**Protein changes in human substantia nigra of elderly versus young adults**

Substantia nigra was laser-microdissected from post-mortem midbrains of neurologically healthy donors and compared between elderly adults (mean age about 84 years) and young adults (mean age about 29 years). The dissected tissue includes neurons, glia and blood vessels, so shifts in cell composition with age contribute alongside changes within cells. Ageing is the main risk factor for Parkinson's disease, which targets this region.

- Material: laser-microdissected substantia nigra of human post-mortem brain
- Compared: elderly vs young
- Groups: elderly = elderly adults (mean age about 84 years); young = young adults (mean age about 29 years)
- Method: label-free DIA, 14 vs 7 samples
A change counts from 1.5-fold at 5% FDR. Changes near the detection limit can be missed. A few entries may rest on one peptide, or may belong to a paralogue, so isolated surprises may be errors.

Of 4871 proteins tested, 7 were higher and 1 lower in “elderly” than in “young”.

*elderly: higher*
- GPNMB (Transmembrane glycoprotein NMB); 12x, 14/14 agree
- ICAM1 (Intercellular adhesion molecule 1); 4x, 14/14 agree
- C4A (Complement C4-A); 3x, 14/14 agree
- SLC14A1 (Urea transporter 1); 3x, 14/14 agree
- CTSZ (Cathepsin Z); 1.9x, 14/14 agree
- ANXA2 (Annexin A2); 1.7x, 14/14 agree
- SCARB2 (Lysosome membrane protein 2); 1.6x, 14/14 agree

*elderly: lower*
- HMGCS1 (Hydroxymethylglutaryl-CoA synthase, cytoplasmic); 2.6x, 14/14 agree

The proteins higher in the elderly point to lysosomal and inflammatory activity: GPNMB, a glycoprotein induced in activated microglia and macrophages, rises most, together with the lysosomal proteins CTSZ and SCARB2, complement C4A and the adhesion molecule ICAM1. HMGCS1, an enzyme of cholesterol synthesis, is lower. Because whole tissue was sampled, part of these differences may reflect more glial activation rather than changes in neurons.